# LOC116406930 – Trichohyalin-like, Xenopus tropicalis

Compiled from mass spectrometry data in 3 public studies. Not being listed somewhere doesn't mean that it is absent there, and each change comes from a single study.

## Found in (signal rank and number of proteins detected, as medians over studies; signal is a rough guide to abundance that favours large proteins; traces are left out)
stratum corneum — no. 34 of 290 (1 study)
toe tip — no. 130 of 2300 (1 study)
toe tip with claw — no. 130 of 2100 (1 study)
back skin — no. 300 of 2100 (1 study)

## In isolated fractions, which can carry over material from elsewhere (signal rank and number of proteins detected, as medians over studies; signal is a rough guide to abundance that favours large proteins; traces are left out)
skin, stratum corneum — no. 39 of 1200 (1 study)